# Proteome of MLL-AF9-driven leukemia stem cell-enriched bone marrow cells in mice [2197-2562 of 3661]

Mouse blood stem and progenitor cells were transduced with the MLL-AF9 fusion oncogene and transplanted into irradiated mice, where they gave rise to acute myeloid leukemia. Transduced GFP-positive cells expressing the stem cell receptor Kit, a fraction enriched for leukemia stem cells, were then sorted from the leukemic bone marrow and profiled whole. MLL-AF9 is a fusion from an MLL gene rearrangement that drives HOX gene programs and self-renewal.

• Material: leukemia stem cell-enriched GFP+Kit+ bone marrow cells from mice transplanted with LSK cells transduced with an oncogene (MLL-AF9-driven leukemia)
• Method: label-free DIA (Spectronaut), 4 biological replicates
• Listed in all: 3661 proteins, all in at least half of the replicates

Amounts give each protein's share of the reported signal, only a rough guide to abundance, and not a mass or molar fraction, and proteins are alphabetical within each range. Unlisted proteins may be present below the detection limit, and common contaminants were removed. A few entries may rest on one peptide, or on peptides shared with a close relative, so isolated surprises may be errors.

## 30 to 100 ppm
• Aco1 (Cytoplasmic aconitate hydratase)
• Adgrg3 (Adhesion G protein-coupled receptor G3)
• Ago1 (Protein argonaute-1)
• App (Amyloid-beta precursor protein)
• Arhgap25 (Rho GTPase-activating protein 25)
• Arhgap27 (Rho GTPase-activating protein 27)
• Atp2b4 (Plasma membrane calcium-transporting ATPase 4)
• Babam1 (BRISC and BRCA1-A complex member 1)
• Bag6 (Large proline-rich protein BAG6)
• Bcap29 (B-cell receptor-associated protein 29)
• Bid (BH3-interacting domain death agonist)
• Bnip1 (Vesicle transport protein SEC20)
• Bod1l (Biorientation of chromosomes in cell division protein 1-like 1)
• Bphl (Serine hydrolase BPHL)
• Brd2 (Bromodomain-containing protein 2)
• Casp1 (Caspase-1)
• Cebpd (CCAAT/enhancer-binding protein delta)
• Churc1 (Protein Churchill)
• Cox7a2 (Cytochrome c oxidase subunit 7A2, mitochondrial)
• Cpsf7 (Cleavage and polyadenylation specificity factor subunit 7)
• Crot (Peroxisomal carnitine O-octanoyltransferase)
• Cryzl1 (Quinone oxidoreductase-like protein 1)
• Cst3 (Cystatin-C)
• Ctbp2 (C-terminal-binding protein 2)
• Ctu2 (Cytoplasmic tRNA 2-thiolation protein 2)
• Cwc15 (Spliceosome-associated protein CWC15 homolog)
• Cwf19l1 (CWF19-like protein 1)
• Dbt (Lipoamide acyltransferase component of branched-chain alpha-keto acid dehydrogenase complex, mitochondrial)
• Ddx19a (ATP-dependent RNA helicase DDX19A)
• Dera (Deoxyribose-phosphate aldolase)
• Dip2b (Disco-interacting protein 2 homolog B)
• Dlst (Dihydrolipoyllysine-residue succinyltransferase component of 2-oxoglutarate dehydrogenase complex, mitochondrial)
• Dnajc7 (DnaJ homolog subfamily C member 7)
• Dr1 (Protein Dr1)
• Eef2k (Eukaryotic elongation factor 2 kinase)
• Ehmt1 (Histone-lysine N-methyltransferase EHMT1)
• Exosc10 (Exosome complex component 10)
• Fam3c (Protein FAM3C)
• Fbh1 (F-box DNA helicase 1)
• Fes (Tyrosine-protein kinase Fes/Fps)
• Gpc1 (Glypican-1)
• Gtf2f2 (General transcription factor IIF subunit 2)
• Hagh (Hydroxyacylglutathione hydrolase, mitochondrial)
• Helb (DNA helicase B)
• Hic2 (Hypermethylated in cancer 2 protein)
• Hip1r (Huntingtin-interacting protein 1-related protein)
• Hpf1 (Histone PARylation factor 1)
• Hsd17b8 ((3R)-3-hydroxyacyl-CoA dehydrogenase)
• Kdm1a (Lysine-specific histone demethylase 1A)
• Klc1 (Kinesin light chain 1)
• Larp7 (La-related protein 7)
• Map7d1 (MAP7 domain-containing protein 1)
• Marcks (Myristoylated alanine-rich C-kinase substrate)
• Mepce (7SK snRNA methylphosphate capping enzyme)
• Mgst1 (Microsomal glutathione S-transferase 1)
• Mogat2 (2-acylglycerol O-acyltransferase 2)
• Mtx1 (Metaxin-1)
• Naa25 (N-alpha-acetyltransferase 25, NatB auxiliary subunit)
• Ncaph2 (Condensin-2 complex subunit H2)
• Ncbp1 (Nuclear cap-binding protein subunit 1)
• Ncor1 (Nuclear receptor corepressor 1)
• Ndufs5 (NADH dehydrogenase [ubiquinone] iron-sulfur protein 5)
• Nop10 (H/ACA ribonucleoprotein complex subunit 3)
• Nsd2 (Histone-lysine N-methyltransferase NSD2)
• Nt5c (5'(3')-deoxyribonucleotidase, cytosolic type)
• Oga (Protein O-GlcNAcase)
• Paf1 (RNA polymerase II-associated factor 1 homolog)
• Pfdn6 (Prefoldin subunit 6)
• Ppm1f (Protein phosphatase 1F)
• Ppp1r10 (Serine/threonine-protein phosphatase 1 regulatory subunit 10)
• Ppp1r18 (Phostensin)
• Prim1 (DNA primase small subunit)
• Psmd10 (26S proteasome non-ATPase regulatory subunit 10)
• Pycr2 (Pyrroline-5-carboxylate reductase 2)
• Rad51ap1 (RAD51-associated protein 1)
• Rb1 (Retinoblastoma-associated protein)
• Rdh12 (Retinol dehydrogenase 12)
• Rin3 (Ras and Rab interactor 3)
• Rreb1 (Ras-responsive element-binding protein 1)
• Selenok (Selenoprotein K)
• Shc1 (SHC-transforming protein 1)
• Skap2 (Src kinase-associated phosphoprotein 2)
• Spag7 (Sperm-associated antigen 7)
• Spen (Msx2-interacting protein)
• Sqstm1 (Sequestosome-1)
• Stard7 (StAR-related lipid transfer protein 7, mitochondrial)
• Sympk (Symplekin)
• Syne2 (Nesprin-2)
• Syngr2 (Synaptogyrin-2)
• Tbcd (Tubulin-specific chaperone D)
• Tfip11 (Tuftelin-interacting protein 11)
• Thoc2 (THO complex subunit 2)
• Timm17b (Mitochondrial import inner membrane translocase subunit Tim17-B)
• Tma16 (Translation machinery-associated protein 16)
• Ube2z (Ubiquitin-conjugating enzyme E2 Z)
• Ube3a (Ubiquitin-protein ligase E3A)
• Uqcc5 (Ubiquinol-cytochrome c reductase complex assembly factor 5)
• Usp9x (Ubiquitin carboxyl-terminal hydrolase 9X)
• Vcam1 (Vascular cell adhesion protein 1)
• Wdr43 (WD repeat-containing protein 43)
• Wdr76 (WD repeat-containing protein 76)

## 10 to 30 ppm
• Abhd14b (Putative protein-lysine deacylase ABHD14B)
• Acaa1a (3-ketoacyl-CoA thiolase A, peroxisomal)
• Adi1 (Acireductone dioxygenase)
• Adk (Adenosine kinase)
• Afg3l2 (Mitochondrial inner membrane m-AAA protease component AFG3L2)
• Ahcyl2 (Putative adenosylhomocysteinase 3)
• Akap8 (A-kinase anchor protein 8)
• Akr1c18 (Aldo-keto reductase family 1 member C18)
• Akr7a2 (Aflatoxin B1 aldehyde reductase member 2)
• Akt1 (RAC-alpha serine/threonine-protein kinase)
• Amdhd2 (N-acetylglucosamine-6-phosphate deacetylase)
• Anpep (Aminopeptidase N)
• Arf6 (ADP-ribosylation factor 6)
• Arl8a (ADP-ribosylation factor-like protein 8A)
• Arrb2 (Beta-arrestin-2)
• As3mt (Arsenite methyltransferase)
• Ash2l (Set1/Ash2 histone methyltransferase complex subunit ASH2)
• Asns (Asparagine synthetase [glutamine-hydrolyzing])
• Ass1 (Argininosuccinate synthase)
• Atl2 (Atlastin-2)
• Atp2b1 (Plasma membrane calcium-transporting ATPase 1)
• Atp6ap2 (Renin receptor)
• Bag5 (BAG family molecular chaperone regulator 5)
• Bak1 (Bcl-2 homologous antagonist/killer)
• Bcl2l13 (Bcl-2-like protein 13)
• Cbr1 (Carbonyl reductase [NADPH] 1)
• Ccdc167 (Coiled-coil domain-containing protein 167)
• Ccdc9 (Coiled-coil domain-containing protein 9)
• Cdipt (CDP-diacylglycerol--inositol 3-phosphatidyltransferase)
• Cdk9 (Cyclin-dependent kinase 9)
• Cfdp1 (Craniofacial development protein 1)
• Chpf (Chondroitin sulfate synthase 2)
• Ckm (Creatine kinase M-type)
• Clip1 (CAP-Gly domain-containing linker protein 1)
• Cnot1 (CCR4-NOT transcription complex subunit 1)
• Cnot9 (CCR4-NOT transcription complex subunit 9)
• Coa7 (Cytochrome c oxidase assembly factor 7)
• Cpne2 (Copine-2)
• Cpped1 (Serine/threonine-protein phosphatase CPPED1)
• Crat (Carnitine O-acetyltransferase)
• Creb1 (Cyclic AMP-responsive element-binding protein 1)
• Cryz (Quinone oxidoreductase)
• Cst7 (Cystatin-F)
• Ctsh (Pro-cathepsin H)
• Cul2 (Cullin-2)
• Cyb5a (Cytochrome b5)
• Dck (Deoxycytidine kinase)
• Dctn4 (Dynactin subunit 4)
• Dctn5 (Dynactin subunit 5)
• Ddx20 (Probable ATP-dependent RNA helicase DDX20)
• Dnajb6 (DnaJ homolog subfamily B member 6)
• Dnajc5 (DnaJ homolog subfamily C member 5)
• Dnase2 (Deoxyribonuclease-2-alpha)
• Dpf2 (Zinc finger protein ubi-d4)
• Ebna1bp2 (Probable rRNA-processing protein EBP2)
• Ebp (3-beta-hydroxysteroid-Delta(8),Delta(7)-isomerase)
• Ech1 (Delta(3,5)-Delta(2,4)-dienoyl-CoA isomerase, mitochondrial)
• Eci2 (Enoyl-CoA delta isomerase 2)
• Eefsec (Selenocysteine-specific elongation factor)
• Eif2b4 (Translation initiation factor eIF2B subunit delta)
• Elp1 (Elongator complex protein 1)
• Emc2 (ER membrane protein complex subunit 2)
• Emc8 (ER membrane protein complex subunit 8)
• Entpd1 (Ectonucleoside triphosphate diphosphohydrolase 1)
• Eny2 (Transcription and mRNA export factor ENY2)
• Epb41l2 (Band 4.1-like protein 2)
• Ephx1 (Epoxide hydrolase 1)
• Erlin1 (Erlin-1)
• Exoc4 (Exocyst complex component 4)
• Exoc5 (Exocyst complex component 5)
• Exoc6 (Exocyst complex component 6)
• Exosc5 (Exosome complex component RRP46)
• Faim (Fas apoptotic inhibitory molecule 1)
• Fam76b (Protein FAM76B)
• Far1 (Fatty acyl-CoA reductase 1)
• Fhod1 (FH1/FH2 domain-containing protein 1)
• Fkbp15 (FK506-binding protein 15)
• Galt (Galactose-1-phosphate uridylyltransferase)
• Gatd1 (Glutamine amidotransferase-like class 1 domain-containing protein 1)
• Gca (Grancalcin)
• Gdi1 (Rab GDP dissociation inhibitor alpha)
• Glb1 (Beta-galactosidase)
• Gna13 (Guanine nucleotide-binding protein subunit alpha-13)
• Gnai3 (Guanine nucleotide-binding protein G(i) subunit alpha-3)
• Gstt2 (Glutathione S-transferase theta-2)
• H2-DMa (Class II histocompatibility antigen, M alpha chain)
• Hacl1 (2-hydroxyacyl-CoA lyase 1)
• Hat1 (Histone acetyltransferase type B catalytic subunit)
• Hexim1 (Protein HEXIM1)
• Hgs (Hepatocyte growth factor-regulated tyrosine kinase substrate)
• Hirip3 (HIRA-interacting protein 3)
• Hmox2 (Heme oxygenase 2)
• Hnrnpa0 (Heterogeneous nuclear ribonucleoprotein A0)
• Hook3 (Protein Hook homolog 3)
• Hras (GTPase HRas)
• Hsd11b1 (11-beta-hydroxysteroid dehydrogenase 1)
• Hvcn1 (Voltage-gated hydrogen channel 1)
• Incenp (Inner centromere protein)
• Irag2 (Inositol 1,4,5-triphosphate receptor associated 2)
• Itpa (Inosine triphosphate pyrophosphatase)
• Kif2a (Kinesin-like protein KIF2A)
• Kif2c (Kinesin-like protein KIF2C)
• Kif4 (Chromosome-associated kinesin KIF4)
• Kifc1 (Kinesin-like protein KIFC1)
• Kpna3 (Importin subunit alpha-4)
• Kri1 (Protein KRI1 homolog)
• Lamtor5 (Ragulator complex protein LAMTOR5)
• Lancl1 (Glutathione S-transferase LANCL1)
• Lancl2 (LanC-like protein 2)
• Ldlrap1 (Low density lipoprotein receptor adapter protein 1)
• Lipa (Lysosomal acid lipase/cholesteryl ester hydrolase)
• Lpcat2 (Lysophosphatidylcholine acyltransferase 2)
• Lpxn (Leupaxin)
• Lsm12 (Protein LSM12)
• Lsm4 (U6 snRNA-associated Sm-like protein LSm4)
• Lsm7 (U6 snRNA-associated Sm-like protein LSm7)
• Ltf (Lactotransferrin)
• Mavs (Mitochondrial antiviral-signaling protein)
• Mbd2 (Methyl-CpG-binding domain protein 2)
• Mdp1 (Magnesium-dependent phosphatase 1)
• Mgat5 (Alpha-1,6-mannosylglycoprotein 6-beta-N-acetylglucosaminyltransferase A)
• Mia3 (Transport and Golgi organization protein 1 homolog)
• Mrpl24 (Large ribosomal subunit protein uL24m)
• Mrps10 (Small ribosomal subunit protein uS10m)
• Myh8 (Myosin-8)
• Myl11 (Myosin regulatory light chain 11)
• Myo1c (Unconventional myosin-Ic)
• Naa10 (N-alpha-acetyltransferase 10)
• Nat10 (RNA cytidine acetyltransferase)
• Ncbp2 (Nuclear cap-binding protein subunit 2)
• Ndc1 (Nucleoporin NDC1)
• Ndufaf2 (NADH dehydrogenase [ubiquinone] 1 alpha subcomplex assembly factor 2)
• Ndufb4 (NADH dehydrogenase [ubiquinone] 1 beta subcomplex subunit 4)
• Ndufv1 (NADH dehydrogenase [ubiquinone] flavoprotein 1, mitochondrial)
• Nfyc (Nuclear transcription factor Y subunit gamma)
• Nipbl (Nipped-B-like protein)
• Nle1 (Notchless protein homolog 1)
• Nop9 (Nucleolar protein 9)
• Nosip (Nitric oxide synthase-interacting protein)
• Npepl1 (Probable aminopeptidase NPEPL1)
• Npm3 (Nucleoplasmin-3)
• Nrbp1 (Nuclear receptor-binding protein)
• Nsdhl (Sterol-4-alpha-carboxylate 3-dehydrogenase, decarboxylating)
• Nsmce3 (Non-structural maintenance of chromosomes element 3 homolog)
• Nt5c2 (Cytosolic purine 5'-nucleotidase)
• Nt5dc1 (5'-nucleotidase domain-containing protein 1)
• Nubp2 (Cytosolic Fe-S cluster assembly factor NUBP2)
• Nudt14 (Uridine diphosphate glucose pyrophosphatase NUDT14)
• Nup107 (Nuclear pore complex protein Nup107)
• Nusap1 (Nucleolar and spindle-associated protein 1)
• Oas1a (2'-5'-oligoadenylate synthase 1A)
• Olfm4 (Olfactomedin-4)
• Ormdl1/Ormdl2 (ORM1-like protein 1)
• Osbpl8 (Oxysterol-binding protein-related protein 8)
• Pcca (Propionyl-CoA carboxylase alpha chain, mitochondrial)
• Pcmt1 (Protein-L-isoaspartate(D-aspartate) O-methyltransferase)
• Pdpk1 (3-phosphoinositide-dependent protein kinase 1)
• Pecr (Peroxisomal trans-2-enoyl-CoA reductase)
• Pgam5 (Serine/threonine-protein phosphatase PGAM5, mitochondrial)
• Phka2 (Phosphorylase b kinase regulatory subunit alpha, liver isoform)
• Phkg2 (Phosphorylase b kinase gamma catalytic chain, liver/testis isoform)
• Pilra (Paired immunoglobulin-like type 2 receptor alpha)
• Pip4k2b (Phosphatidylinositol 5-phosphate 4-kinase type-2 beta)
• Pitrm1 (Presequence protease, mitochondrial)
• Plcb2 (1-phosphatidylinositol 4,5-bisphosphate phosphodiesterase beta-2)
• Pml (Protein PML)
• Ppa2 (Inorganic pyrophosphatase 2, mitochondrial)
• Ppig (Peptidyl-prolyl cis-trans isomerase G)
• Ppp4r2 (Serine/threonine-protein phosphatase 4 regulatory subunit 2)
• Ppt1 (Palmitoyl-protein thioesterase 1)
• Prcp (Lysosomal Pro-X carboxypeptidase)
• Prkab1 (5'-AMP-activated protein kinase subunit beta-1)
• Prkd2/Prkd3 (Serine/threonine-protein kinase D2)
• Prpf31 (U4/U6 small nuclear ribonucleoprotein Prp31)
• Prrc2a (Protein PRRC2A)
• Pstpip2 (Proline-serine-threonine phosphatase-interacting protein 2)
• Ptpn12 (Tyrosine-protein phosphatase non-receptor type 12)
• Pxk (PX domain-containing protein kinase-like protein)
• Pygb (Glycogen phosphorylase, brain form)
• Q80X32 (UPF0461 protein C5orf24 homolog)
• Q8K039 (Uncharacterized protein KIAA1143 homolog)
• Q9D937 (Uncharacterized protein C11orf98 homolog)
• Qki (KH domain-containing RNA-binding protein QKI)
• Rbm12 (RNA-binding protein 12)
• Rbm27 (RNA-binding protein 27)
• Rbm28 (RNA-binding protein 28)
• Rdh11 (Retinol dehydrogenase 11)
• Rer1 (Protein RER1)
• Rhot1 (Mitochondrial Rho GTPase 1)
• Rigi (Antiviral innate immune response receptor RIG-I)
• Rnf20 (E3 ubiquitin-protein ligase BRE1A)
• Rock2 (Rho-associated protein kinase 2)
• Rrp1b (Ribosomal RNA processing protein 1 homolog B)
• Rtf1 (RNA polymerase-associated protein RTF1 homolog)
• Rtf2 (Replication termination factor 2)
• Rtn4 (Reticulon-4)
• Rybp (RING1 and YY1-binding protein)
• S100a4 (Protein S100-A4)
• Safb2 (Scaffold attachment factor B2)
• Sap130 (Histone deacetylase complex subunit SAP130)
• Sec61g (Protein transport protein Sec61 subunit gamma)
• Sec63 (Translocation protein SEC63 homolog)
• Selenoh (Selenoprotein H)
• Sf3b4 (Splicing factor 3B subunit 4)
• Sfxn3 (Sideroflexin-3)
• Sh3glb1 (Endophilin-B1)
• Sirpa (Tyrosine-protein phosphatase non-receptor type substrate 1)
• Slc25a24 (Mitochondrial adenyl nucleotide antiporter SLC25A24)
• Slc7a5 (Large neutral amino acids transporter small subunit 1)
• Sltm (SAFB-like transcription modulator)
• Snx17 (Sorting nexin-17)
• Sod2 (Superoxide dismutase [Mn], mitochondrial)
• Sra1 (Steroid receptor RNA activator 1)
• Srp9 (Signal recognition particle 9 kDa protein)
• Srpra (Signal recognition particle receptor subunit alpha)
• Ssu72 (RNA polymerase II subunit A C-terminal domain phosphatase SSU72)
• Stk38 (Serine/threonine-protein kinase 38)
• Strn4 (Striatin-4)
• Stub1 (E3 ubiquitin-protein ligase CHIP)
• Syne3 (Nesprin-3)
• Sytl1 (Synaptotagmin-like protein 1)
• Tanc2 (Protein TANC2)
• Tbc1d5 (TBC1 domain family member 5)
• Tdrd3 (Tudor domain-containing protein 3)
• Tex2 (Testis-expressed protein 2)
• Thoc1 (THO complex subunit 1)
• Thop1 (Thimet oligopeptidase)
• Thyn1 (Thymocyte nuclear protein 1)
• Tmed4 (Transmembrane emp24 domain-containing protein 4)
• Tmx3 (Protein disulfide-isomerase TMX3)
• Tnfaip2 (Tumor necrosis factor alpha-induced protein 2)
• Tnfaip8 (Tumor necrosis factor alpha-induced protein 8)
• Tnni2 (Troponin I, fast skeletal muscle)
• Tpd52 (Tumor protein D52)
• Trabd (TraB domain-containing protein)
• Trappc6b (Trafficking protein particle complex subunit 6B)
• Trex1 (Three-prime repair exonuclease 1)
• Trmt5 (tRNA (guanine(37)-N(1))-methyltransferase)
• Tsc22d4 (TSC22 domain family protein 4)
• Tsnax (Translin-associated protein X)
• Ttc9c (Tetratricopeptide repeat protein 9C)
• Tuba1c (Tubulin alpha-1C chain)
• Tuba8 (Tubulin alpha-8 chain)
• Uba6 (Ubiquitin-like modifier-activating enzyme 6)
• Ubap2 (Ubiquitin-associated protein 2)
• Ube2fb/Ube2f (NEDD8-conjugating enzyme UBE2F-B)
• Ubqln1 (Ubiquilin-1)
• Ufd1 (Ubiquitin recognition factor in ER-associated degradation protein 1)
• Ugdh (UDP-glucose 6-dehydrogenase)
• Uimc1 (BRCA1-A complex subunit RAP80)
• Unc119 (Protein unc-119 homolog A)
• Unc13d (Protein unc-13 homolog D)
• Utp18 (U3 small nucleolar RNA-associated protein 18 homolog)
• Vamp7 (Vesicle-associated membrane protein 7)
• Vcpip1 (Deubiquitinating protein VCPIP1)
• Vps11 (Vacuolar protein sorting-associated protein 11 homolog)
• Vps35l (VPS35 endosomal protein-sorting factor-like)
• Vps72 (Vacuolar protein sorting-associated protein 72 homolog)
• Wapl (Wings apart-like protein homolog)
• Wdr3 (WD repeat-containing protein 3)
• Wdr46 (WD repeat-containing protein 46)
• Wwp2 (NEDD4-like E3 ubiquitin-protein ligase WWP2)
• Yipf4 (Protein YIPF4)
• Ythdf1 (YTH domain-containing family protein 1)
• Zpr1 (Zinc finger protein ZPR1)